# Danio rerio flnba – Filamin-B isoform X1

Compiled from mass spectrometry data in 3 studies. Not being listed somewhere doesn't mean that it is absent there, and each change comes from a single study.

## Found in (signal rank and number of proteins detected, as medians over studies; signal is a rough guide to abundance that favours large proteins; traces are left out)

embryo: rank 530 of 1500 (1 study)
gut: rank 300 of 480 (1 study)
testis: rank 480 of 1100 (1 study)